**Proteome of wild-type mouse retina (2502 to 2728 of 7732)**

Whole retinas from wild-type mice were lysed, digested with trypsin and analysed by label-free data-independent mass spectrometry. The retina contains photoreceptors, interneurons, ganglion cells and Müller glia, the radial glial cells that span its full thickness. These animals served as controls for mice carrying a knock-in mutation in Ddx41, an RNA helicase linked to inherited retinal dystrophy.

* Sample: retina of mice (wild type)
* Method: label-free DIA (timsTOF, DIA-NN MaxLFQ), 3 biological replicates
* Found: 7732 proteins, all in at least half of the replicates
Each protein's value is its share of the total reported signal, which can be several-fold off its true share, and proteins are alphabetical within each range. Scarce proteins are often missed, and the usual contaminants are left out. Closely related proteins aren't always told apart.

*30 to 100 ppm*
* Acbd3
* Acot11
* Adh1
* Ado
* Adss1
* Ahctf1
* Ahcyl2
* Akap8l
* Alkbh5
* Anxa2
* Anxa7
* Ap3s2
* Apobec2
* Apoh
* Arfgap2
* Arr3
* Atp8a1
* Bnip1
* Bphl
* C1ql1
* Ccdc177
* Ccdc93
* Cdc42bpb
* Chordc1
* Coa7
* Coq9
* Coro1a
* Coro1b
* Cpsf1
* Cpt1c
* Creld1
* Creld2
* Csad
* Csnk2a2
* Ctdp1
* Ctnnbip1
* Ctsf
* Cuedc2
* Cul4a
* Dag1
* Dcun1d1
* Ddrgk1
* Dguok
* Dhrs1
* Dido1
* Dis3l2
* Dnajc11
* Dnajc7
* Drg1
* Echdc1
* Eif3m
* Eif5b
* Eloa
* Emc2
* Endog
* Enpp4
* Erc1
* Ero1a
* Exosc2
* Fam151b
* Fam234a
* Fam32a
* Fn3k
* Fnbp1
* Foxk2
* Frg1
* Fxn
* Fyco1
* Fyttd1
* Gabbr1
* Gca
* Gcc2
* Gclc
* Gfer
* Gk
* Gmds
* Gmeb2
* Gng12
* Gnl1
* Golga1
* Golga4
* Golga5
* Golph3
* Gtf2e1
* Gtf2e2
* Hspb6
* Htra2
* Itgav
* Kcnj13
* Kcnj5
* Klc4
* Lamtor5
* Lars1
* Lifr
* Lig3
* Lrit1
* Lrrc57
* Lrrfip1
* Lsm12
* Ly6h
* Lyst
* Mab21l1
* Mark2
* Mavs
* Mcee
* Mecr
* Mix23
* Mob1b/Mob1a
* Mogs
* Mon2
* Mrgbp
* Mri1
* Mthfd1l
* Naa30
* Nckap1
* Ncoa2
* Ncs1
* Ndufaf3
* Ndufaf4
* Nol4l
* Nol7
* Nrdc
* Nudt2
* Nudt9
* Otud7b
* Pc
* Pkp4
* Polr2e
* Polr2g
* Ppp1r2
* Ppp1r8
* Ppp4c
* Prp4k
* Prpf38a
* Psap
* Q91V76, Ester hydrolase C11orf54 homolog
* Q9CWU4, UPF0690 protein C1orf52 homolog
* Rab22a
* Rab24
* Rab4b
* Rab9a
* Rabgap1
* Rabggtb
* Rae1
* Ralb
* Ramac
* Rap2c
* Rbbp5
* Rbbp9
* Rcor3
* Rdh11
* Rdh5
* Rela
* Relch
* Rexo2
* Rgs6
* Ring1
* Rpa2
* Rps29
* Rras
* Rsrc2
* Rtn4rl2
* Samd7
* Sarm1
* Scaf8
* Serpina1a/Serpina1c
* Serpina1e
* Serpinh1
* Sh3bgrl2
* Sigmar1
* Skic8
* Slc18a3
* Slc25a25
* Slc4a3
* Slc6a13
* Slirp
* Slk
* Sms
* Snrnp40
* Sntb1
* Snx32
* Sorcs2
* Srgap3
* Stat1
* Stk24
* Stom
* Stt3a
* Stx8
* Sugp2
* Supt6h
* Svop
* Synj2bp
* Tagln
* Tbc1d10b
* Tbc1d24
* Tbl1x
* Thoc5
* Thoc7
* Timm50
* Tln1
* Tmem30a
* Tmem63b
* Tnks1bp1
* Tpp2
* Traf3
* Trappc12
* Trappc6b
* Trmt5
* Ube2o
* Ubl5
* Ubqln4
* Usp10
* Usp9x
* Vrk1
* Wdr82
* Wtap
* Xpot
* Zc2hc1a
* Zc3h14
* Zc3h18
* Zc3h4
* Zfand6
* Znf219
* Znf24
* Znf462
* Znf830
* Zwint